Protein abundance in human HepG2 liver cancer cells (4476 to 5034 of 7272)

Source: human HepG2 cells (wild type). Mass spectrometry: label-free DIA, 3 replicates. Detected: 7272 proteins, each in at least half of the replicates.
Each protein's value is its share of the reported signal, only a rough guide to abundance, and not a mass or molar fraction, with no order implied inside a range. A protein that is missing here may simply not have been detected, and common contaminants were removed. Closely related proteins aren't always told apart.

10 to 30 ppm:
• ACAP2
• ACOX3
• ADAT3
• ADGRG6
• ADO
• ALG5
• ANKLE2
• ARID4B
• ARMT1
• ARRB2
• ASDURF
• ATG7
• BAG4
• BCS1L
• BECN1
• BOLA2B
• BORCS7
• CAMK1
• CASC3
• CCDC88A
• CCNA2
• CCND1
• CCNY
• CDC20
• CDKAL1
• CDR2
• CFAP298
• CGN
• CIR1
• COG7
• COQ3
• COQ6
• CREG1
• CRIM1
• CRLF1
• CSNK1G1
• CTDSP2
• CTDSPL2
• CUSTOS
• CWC25
• CWF19L2
• D2HGDH
• DCAF7
• DENND4C
• DGCR8
• DHX29
• DLC1
• DNAJC1
• DST
• DTX3L
• EBAG9
• EGLN1
• EIF2AK3
• ELOVL5
• EPS15
• ETFDH
• FAM168B
• FAM8A1
• FKBP7
• FTSJ1
• GLRX2
• GPN3
• GTF2A2
• GXYLT1
• GYS1
• HEATR6
• HEXIM2
• HIC2
• HMG20A
• ICOSLG
• IL4R
• IMPA2
• INPP5F
• INSR
• INTS3
• INTS4
• IRF3
• JUND
• KDM8
• KIF1C
• L3HYPDH
• LANCL2
• LDAH
• LIMD2
• LRIF1
• LYRM2
• MAPK13
• MED10
• MED15
• MICA
• MPP7
• MTCL2
• MTERF3
• MTFR1L
• MTNAP1
• MTOR
• MTRR
• MTX3
• MYL6B
• NAV2
• NCR3LG1
• NDRG1
• NFKBIL1
• NKRF
• NLRX1
• NOS3
• NOTUM
• OCRL
• P3H4
• PARVA
• PAWR
• PCID2
• PCIF1
• PDE6D
• PEX14
• PHC3
• PIAS4
• PIK3R4
• PLXND1
• POGLUT3
• POGZ
• PON3
• PPCDC
• PRC1
• PROSER2
• PRUNE1
• PSMB10
• PSME4
• RAB43
• RAB8B
• RABEP1
• RABL2B
• RAD51C
• RAD9A
• RAI14
• RALA
• RBFA
• RFK
• RNF214
• RNF34
• RPL22L1
• RPTOR
• RSU1
• S100A4
• SCOC
• SDHAF3
• SH2D4A
• SH3BGRL
• SINHCAF
• SKIC2
• SLC20A2
• SLC5A6
• SLU7
• SMG1
• SMTN
• SPART
• SPRYD7
• SRCAP
• SS18L1
• STAM2
• STARD3
• STEEP1
• STX6
• STX8
• SULF2
• SYTL1
• TAB3
• TAF6L
• TBL1XR1
• TENT4B
• TJP3
• TMEM126A
• TMEM126B
• TMEM135
• TRMT13
• TRMU
• TRUB2
• TTYH3
• TUSC2
• UBE3A
• UHRF2
• UNC119
• UPF3B
• USP24
• VPS52
• XIAP
• XPC
• YKT6
• ZFX
• ZNF362
• ZNF428
• ZNF579

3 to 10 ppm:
• ABLIM1
• ACOX1
• AFF4
• AFG1L
• AGPAT1
• AKAP10
• AKT1
• AKT2
• ALAS1
• ALDH1L2
• ALG13
• ALKBH2
• ALKBH6
• ANAPC11
• ANTXR1
• AOX1
• AP1S2
• APOA5
• ARFIP2
• ARHGEF16
• ARHGEF2
• ARSA
• ASMTL
• ATRX
• BAIAP2L2
• BCAR1
• BCAS3
• BCL2L13
• BCL9L
• BEND3
• BMP2K
• BRCA2
• BRCC3
• BRD1
• BROX
• BRPF3
• BST2
• C18orf21
• C5orf24
• CA5A
• CAAP1
• CAB39L
• CABLES1
• CACTIN
• CAPN15
• CARD9
• CASP10
• CBLL1
• CCDC174
• CCNH
• CCNYL1
• CCZ1B/CCZ1
• CD55
• CENPC
• CFAP410
• CHD8
• CHPT1
• CHTF18
• CKAP2
• CLCN7
• CLPTM1L
• CNOT2
• COG5
• COL6A5
• COMMD1
• COPS7A
• COPS7B
• COQ5
• COX16
• CRBN
• CRYBG1
• CRYZL1
• CXXC5
• CYB5R4
• CYP20A1
• CYTH1
• DCAKD
• DDX46
• DENND10P1/DENND10
• DHRS3
• DHRS7B
• DHX57
• DIAPH2
• DOCK1
• DSN1
• DTD2
• DTWD1
• DVL3
• DYNLT1
• EEF1AKMT2
• EHBP1L1
• EIF1AD
• ELOVL1
• ELOVL2
• ENOSF1
• EPM2AIP1
• ERAP2
• ERC1
• EXOC5
• EYA3
• FABP3
• FAM171A1
• FARP2
• FBXO5
• FCHO2
• FDX2
• FKBP14
• FKBP1B
• FKBPL
• FMNL2
• FPGT
• FUNDC2
• GBA1
• GCC1
• GEN1
• GFM2
• GLTPD2
• GLYCTK
• GNG7
• GRPEL2
• GTF2H1
• GTF2H5
• GTPBP6
• H2AC20/H2AC18
• HABP4
• HAUS1
• HCCS
• HDAC4
• HECTD3
• HGFAC
• HHEX
• HMBOX1
• HSCB
• HSDL1
• HSPA12A
• IAH1
• IFI35
• IFNGR1
• IFRD2
• ILRUN
• INCENP
• INPP1
• INPPL1
• INTS1
• INTS9
• ISCA1
• ITPRID2
• JADE1
• KAT7
• KCTD15
• KDM4A
• KLB
• KNSTRN
• LIMD1
• LIMK2
• LRRC41
• LRSAM1
• LYN
• LZTS3
• MAGED4
• MAP4K5
• MAPKAPK2
• MAPT
• MARK2
• MAX
• MBL2
• MCRIP2
• MED11
• MED18
• MED29
• MED30
• MED9
• METTL17
• METTL26
• MLH1
• MLYCD
• MMS19
• MND1
• MOB4
• MRRF
• MT1X
• MTARC2
• MTFR2
• MTG2
• MTO1
• MTRF1
• MXRA8
• MYO5C
• MZT2B
• NAA35
• NADSYN1
• NAGA
• NAGLU
• NANP
• NDE1
• NDUFB11
• NELFCD
• NEO1
• NFATC2IP
• NIPBL
• NOL12
• NOL3
• NR2F6
• NR5A1
• NRDE2
• NSMCE3
• NT5DC2
• NTAN1
• NUDT15
• OAF
• ODR4
• OPA3
• OSBPL3
• OXSM
• PACS1
• PALS2
• PARG
• PARP14
• PCF11
• PCNT
• PDE3B
• PDK1
• PDRG1
• PHKB
• PHLDB3
• PHRF1
• PIGS
• PIK3C2A
• PINX1
• PLCD3
• PLXNA1
• PNISR
• PNPLA2
• POLA2
• POLR2M
• PPL
• PPOX
• PREPL
• PTPN12
• R3HDM1
• RAB11FIP5
• RAB17
• RAB22A
• RAB9A
• RAF1
• RAPH1
• RBIS
• RBPJ
• RCOR3
• RELCH
• RER1
• RHEB
• RIN1
• RIOK1
• RIOX1
• RIPK2
• RLIG1
• RMND1
• RNF128
• RPUSD2
• RRM2B
• RSF1
• RTN4IP1
• SAP30
• SAR1B
• SCAMP4
• SDHD
• SEC14L1
• SEPTIN6
• SEZ6L2
• SH3KBP1
• SIPA1
• SKA1
• SKP2
• SLC12A2
• SLC27A1
• SLC2A4RG
• SLC35E1
• SLC4A2
• SLC6A11
• SLC7A6OS
• SLF2
• SMARCA2
• SMC6
• SMG6
• SMOC1
• SMPD4
• SNIP1
• SNX8
• SOX5
• SPDL1
• SPHK1
• SPIN1
• SPTLC2
• SRCIN1
• SRGAP2
• STAG1
• STARD3NL
• STAT2
• SULT1A2
• SUMF1
• SVBP
• SYMPK
• TADA2B
• TADA3
• TAF12
• TBC1D17
• TBC1D22A
• TBCD
• TBK1
• TDRD3
• TDRKH
• TFR2
• TMEM131
• TMEM192
• TMEM209
• TMEM223
• TMEM63B
• TMEM87A
• TMTC3
• TMUB1
• TNFRSF10A
• TONSL
• TP53
• TP53BP2
• TP53INP2
• TPRG1L
• TRIAP1
• TRIM32
• TRIP13
• TRMT2A
• TRMT5
• TRO
• TSPAN13
• TTF2
• TTI2
• UBE2Q1
• UBE4A
• UBTD2
• URB1
• USP11
• USP19
• USP3
• VAMP5
• VAMP7
• VIPAS39
• VPS50
• VPS51
• VTI1A
• WDR3
• WDR41
• WDR45B
• WDR89
• WDSUB1
• XRCC4
• YIPF6
• YPEL5
• ZCCHC10
• ZDHHC20
• ZFYVE21
• ZKSCAN1
• ZNF143
• ZNF277
• ZNF318
• ZNF556
• ZNF629
• ZWINT